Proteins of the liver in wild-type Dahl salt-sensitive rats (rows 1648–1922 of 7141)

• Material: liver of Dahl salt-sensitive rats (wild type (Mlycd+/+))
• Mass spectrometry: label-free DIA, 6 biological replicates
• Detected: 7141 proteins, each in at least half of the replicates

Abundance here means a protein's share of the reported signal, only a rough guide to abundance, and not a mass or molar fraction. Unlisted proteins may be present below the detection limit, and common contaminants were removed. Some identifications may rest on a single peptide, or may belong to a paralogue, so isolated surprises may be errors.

• Rab10 [P35281]  55 ppm
• Tbcb [Q1RP74]  55 ppm
• Ostf1 [Q6P686]  54 ppm
• Samhd1 [D3Z898]  54 ppm
• Pdxdc1 [A0A0G2K8S0]  54 ppm
• Pfdn6 [Q6MGC4]  54 ppm
• Apom [P14630]  54 ppm
• Hm13 [A0A8I6A6G8]  54 ppm
• Col18a1 [A0A8I6GLR1]  54 ppm
• Ppp1cc [P63088]  54 ppm
• Marcks [P30009]  54 ppm
• Slc25a42 [P0C546]  54 ppm
• Nudt19 [Q6AYD9]  54 ppm
• Epb41 [A0A8I5Y1T6]  54 ppm
• Dpp7 [Q9EPB1]  54 ppm
• Sec23ip [G3V8Q8]  54 ppm
• Ccdc47 [Q5U2X6]  54 ppm
• Ampd2 [Q02356]  54 ppm
• Lipc [P07867]  54 ppm
• Mecr [Q9Z311]  54 ppm
• Lclat1 [D3ZFF4]  54 ppm
• Noxa1 [A7E3N7]  53 ppm
• Gpx4 [P36970]  53 ppm
• Septin2 [Q91Y81]  53 ppm
• Itih2 [A0A8I5ZVC4]  53 ppm
• Coq9 [Q68FT1]  53 ppm
• Tcea1 [Q4KLL0]  53 ppm
• Q6AYF8  53 ppm
• Txnrd2 [Q9Z0J5]  53 ppm
• Map1lc3b [Q62625]  53 ppm
• Fcgr2 [Q63203]  53 ppm
• Puf60 [Q9WV25]  53 ppm
• Herpud1 [A0A8I6B3C5]  53 ppm
• Vwa5al1 [D4A1U8]  52 ppm, found in 5 of 6
• Srsf5 [Q09167]  52 ppm
• Fam98b [D4AE02]  52 ppm
• Prkab1 [P80386]  52 ppm
• Nudt5 [Q6AY63]  52 ppm
• Nop58 [Q9QZ86]  52 ppm
• Psma8 [F1M6I7]  52 ppm
• Man2a1 [P28494]  52 ppm
• Actr1b [F7F067]  52 ppm
• Septin11 [B3GNI6]  52 ppm
• Nhlrc2 [D3ZLM5]  52 ppm
• Tmco1 [Q5I0H4]  52 ppm
• Serpina4 [Q5M8C3]  52 ppm
• Gnai2 [P04897]  52 ppm
• Eppk1 [A0A8I6AHY5]  52 ppm
• Palmd [Q4KM62]  52 ppm
• Rpl30 [P62890]  52 ppm
• Ppp6c [Q64620]  52 ppm
• Phykpl [A0A8J8XD81]  52 ppm
• Arpc3 [B2GV73]  51 ppm
• Pik3ap1 [F1M784]  51 ppm
• Gar1 [Q6AYA1]  51 ppm
• Copg2 [D4ABY2]  51 ppm
• Snrnp200 [F1LNJ2]  51 ppm
• Iyd [Q5BK17]  51 ppm
• Pabpn1 [G3V7Z8]  51 ppm
• Casp3 [P55213]  51 ppm
• A0A8I6A5Y0  51 ppm
• Scamp4 [Q9ET20]  51 ppm
• Dhx37 [D4A1R0]  51 ppm
• Snrpa1 [D3ZZR5]  51 ppm
• Actbl2 [D3ZRN3]  51 ppm
• Cops5 [F7EUU4]  51 ppm
• Spag9 [A0A8I6B3N0]  51 ppm
• Vps4b [A0A8I6GH80]  51 ppm
• Prps1 [P60892]  51 ppm
• Tln2 [A0A8I5Y6H9]  51 ppm
• Ilk [Q99J82]  51 ppm
• Acsf3 [D3ZUX7]  51 ppm
• Tram1 [Q5XI41]  51 ppm
• Mrpl11 [Q5XIE3]  51 ppm
• Ktn1 [A0A8I6A4W2]  51 ppm
• B2RYN3  50 ppm
• Xpo1 [Q80U96]  50 ppm
• Sdsl [A0A6N3IN21]  50 ppm
• Slc67a1 [Q6AY78]  50 ppm
• Pcyox1 [Q99ML5]  50 ppm
• Urb2 [D4AAN0]  50 ppm
• Rab5b [A1L1J8]  50 ppm
• Ubqln1 [Q9JJP9]  50 ppm
• Usp7 [Q4VSI4]  50 ppm
• Fcer1g [P20411]  50 ppm
• Apoa2 [P04638]  49 ppm
• Psmb4 [P34067]  49 ppm
• Snrpa [Q5U214]  49 ppm
• Q4QQS6  49 ppm
• Mycbp [A0A8I5ZT87]  49 ppm
• Gpt [P25409]  49 ppm
• Rbm14 [M0R9Q1]  49 ppm
• Skp1 [Q6PEC4]  49 ppm
• Mybbp1a [O35821]  49 ppm
• Tmem11 [B0BN86]  49 ppm
• Emc7 [D3ZQL1]  49 ppm
• Myo1d [Q63357]  49 ppm
• Cops6 [A0A8I5YBR2]  49 ppm
• Q6P685  49 ppm
• Sec61a1 [P61621]  49 ppm
• Atp1b3 [Q63377]  49 ppm
• Ube2l3 [D3Z8W5]  49 ppm
• Top1 [Q9WUL0]  49 ppm
• Crip2 [P36201]  48 ppm
• Gpd2 [P35571]  48 ppm
• Numb [Q2LC84]  48 ppm
• Cad [A0A8I5ZMM2]  48 ppm
• Kng1 [P08934]  48 ppm
• B2RZ74  48 ppm
• Iba57 [D4ADG2]  48 ppm
• Mon1a [B1WC06]  48 ppm
• Ddx3y [A0A8I6A7A4]  48 ppm
• Eps15l1 [D3ZJR1]  48 ppm
• Tmed2 [Q63524]  48 ppm
• Eml2 [Q6P6T4]  48 ppm
• Slc6a12 [P48056]  48 ppm
• Enpp1 [Q924C3]  48 ppm
• Sf3a3 [Q4KLI7]  48 ppm
• Afm [P36953]  48 ppm
• S100a8 [P50115]  48 ppm
• Sec62 [Q7TP42]  48 ppm
• Sae1 [Q6AXQ0]  48 ppm
• Lancl1 [Q9QX69]  47 ppm
• Trim28 [O08629]  47 ppm
• Smap2 [A0A8J8XM71]  47 ppm
• Ubxn1 [Q499N6]  47 ppm
• Rock2 [Q62868]  47 ppm
• Ppp6r3 [D3ZBT9]  47 ppm
• Cyfip1 [D4A8H8]  47 ppm
• Prkacb [P68182]  47 ppm
• Asmtl [A0A8I6AKB0]  47 ppm
• Ywhah [P68511]  47 ppm
• B5DFI3  46 ppm
• Dpt [B2RZ77]  46 ppm
• Dhx15 [D3ZD97]  46 ppm
• Uba5 [Q5M7A4]  46 ppm
• A0A8I6AFY4  46 ppm
• Ap2a1 [A0A8I6A4J2]  46 ppm
• Nlrx1 [Q5FVQ8]  46 ppm
• Kif5b [Q2PQA9]  46 ppm
• B1H249  46 ppm
• Ckap4 [D3ZH41]  46 ppm
• Ero1b [A0A8I6A3H1]  46 ppm
• Ggcx [O88496]  46 ppm
• Lin7c [Q792I0]  46 ppm
• Psmd7 [A0A8I5ZM79]  46 ppm
• Gys1 [A2RRU1]  46 ppm
• Ptges2 [D4AE56]  46 ppm
• Stim1 [P84903]  46 ppm
• G6pc1 [P43428]  46 ppm
• Eif4e [P63074]  46 ppm
• Eefsec [A0A8I6AN39]  46 ppm
• Itgb3 [Q8R2H2]  46 ppm
• Clpp [M0RAD5]  46 ppm
• Lcp1 [Q5XI38]  46 ppm
• Lrba [A0A0G2JYR4]  45 ppm
• Cyp3a1 [P04800]  45 ppm
• Ubfd1 [G3V8E4]  45 ppm
• Cd2ap [F1LRS8]  45 ppm
• Thop1 [P24155]  45 ppm
• Myo1a [Q62774]  45 ppm
• Ermp1 [Q6UPR8]  45 ppm
• Aimp2 [Q32PX2]  45 ppm
• Bola2l2 [A0A8I6AEV8]  45 ppm
• Cyp4f4 [P51869]  45 ppm
• Mocs1 [A0A8I6GKB1]  45 ppm
• Lsm6 [D3ZG07]  45 ppm
• Dpm1 [A0A8I6A008]  45 ppm
• Ndufa8 [A0A0G2JVL6]  45 ppm
• Anpep [P15684]  45 ppm
• Pnpt1 [G3V6G7]  45 ppm
• Man1a2 [D3ZR49]  45 ppm
• B4F7C2  45 ppm
• Actr6 [A0A8I6AE58]  45 ppm
• Srp54 [Q6AYB5]  45 ppm
• Gns [Q32KJ5]  44 ppm
• Adprs [B0K017]  44 ppm
• Flot1 [Q9Z1E1]  44 ppm
• Mt-nd5 [P11661]  44 ppm
• Phgdh [O08651]  44 ppm
• Erlin2 [B5DEH2]  44 ppm
• Lin7a [Q9Z250]  44 ppm
• Mcu [A0A0G2K059]  44 ppm
• Gart [G3V918]  44 ppm
• Ptpn6 [P81718]  44 ppm
• Pitrm1 [A0A0G2K6D5]  44 ppm
• Atp10b [D4A4W5]  44 ppm
• Epn1 [O88339]  44 ppm
• Tnks1bp1 [D3ZF26]  44 ppm
• Csde1 [P18395]  44 ppm
• Slco1b2 [Q9QZX8]  44 ppm
• Ipo7 [D4AE96]  44 ppm
• Hmgb2 [P52925]  44 ppm
• Smpd1 [F7ETC0]  43 ppm
• Itga2b [A0A8I6GGN2]  43 ppm
• Nop56 [Q4KLK7]  43 ppm
• Sbds [Q5RK30]  43 ppm
• Emc4 [D4A0W1]  43 ppm
• Anxa7 [Q6IRJ7]  43 ppm
• Arhgap35 [P81128]  43 ppm
• Echdc1 [Q6AYG5]  43 ppm
• Cyp4v2 [A2RRT9]  43 ppm
• Cobll1 [F1M124]  43 ppm
• Ppp2r5a [D3ZDI7]  43 ppm
• Ap3b1 [D3ZIF5]  43 ppm
• C9 [Q62930]  43 ppm
• Sirt3 [A0A8I5XWT5]  43 ppm
• A0A8I5ZZZ6  43 ppm
• Cops4 [Q68FS2]  43 ppm
• Pcmt1 [P22062]  43 ppm
• Rbm39 [A0A8J8XIU8]  43 ppm
• Mbl1 [P19999]  43 ppm
• Slc25a4 [Q05962]  43 ppm
• Tm9sf4 [Q4KLL4]  43 ppm
• Pdk1 [Q63065]  43 ppm
• Synj2bp [Q9WVJ4]  43 ppm
• Ctbs [Q01460]  42 ppm
• Ttc38 [D4ACL2]  42 ppm
• Dennd10 [F1LNS2]  42 ppm
• Ranbp2 [A0A8I5YC36]  42 ppm
• Cxadr [Q9R066]  42 ppm
• Cops8 [Q6P4Z9]  42 ppm
• Mt-nd4 [P05508]  42 ppm
• Rcn1 [D3ZUB0]  42 ppm
• Ly9 [A0A8I6A5H0]  42 ppm
• Mat2b [Q5U2R0]  42 ppm
• Pter [Q63530]  42 ppm
• Fndc3a [A0A8I5ZVT2]  42 ppm
• Coa3 [D3Z9I1]  42 ppm
• Pgam5 [Q562B5]  42 ppm
• Mrpl37 [Q6AXT0]  41 ppm
• Sfxn5 [Q8CFD0]  41 ppm
• Arfgap3 [Q4KLN7]  41 ppm
• Pdlim5 [Q62920]  41 ppm
• Eps8l2 [A0A8I5XWE3]  41 ppm
• Srrt [A0A8I6AM26]  41 ppm
• Prodh2 [Q2V057]  41 ppm
• Caprin1 [Q5M9G3]  41 ppm
• Btf3l4 [D4A3I4]  41 ppm
• Ndufa5 [Q63362]  41 ppm
• Grb2 [P62994]  41 ppm
• Edf1 [P69736]  41 ppm
• Engase [D4AE03]  41 ppm
• Mrps23 [D3ZIN7]  41 ppm
• Ecpas [A0A8I6AH81]  41 ppm
• Trim14 [B2RYH2]  41 ppm
• Steap3 [Q5RKL5]  41 ppm
• Lpgat1 [F1LTX8]  41 ppm
• D3ZFQ1  41 ppm
• H1-0 [P43278]  41 ppm
• Chmp4b [A0A8I5ZP83]  41 ppm
• Sf3a1 [D3ZQM0]  41 ppm
• Hnrnph1 [Q8VHV7]  41 ppm
• C4bpb [Q63515]  40 ppm
• Prpsap1 [Q63468]  40 ppm
• Emc6 [D4ABX9]  40 ppm
• A0A8I6A1T4  40 ppm
• Efl1 [D3ZXJ5]  40 ppm
• Pfas [D4AB17]  40 ppm
• Brd4 [A0A0G2JYV0]  40 ppm
• Mrpl45 [D4A104]  40 ppm
• Uba6 [D4A8H3]  40 ppm
• Ndufs6 [M0RAX2]  40 ppm
• F11r [Q9JHY1]  40 ppm
• Ig gamma-2C chain C region (P20762)  40 ppm
• Oxa1l [D3ZRH1]  40 ppm
• Tap1 [P36370]  40 ppm
• Ruvbl1 [P60123]  40 ppm
• Prpf8 [G3V6H2]  40 ppm
• Safb [O88453]  40 ppm
• Rbm8a [Q27W01]  40 ppm
• Pcbp2 [Q6AYU2]  40 ppm
• Mrps27 [D4A3E8]  40 ppm
• Odr4 [A0A8I6AVP7]  40 ppm
• Csk [P32577]  40 ppm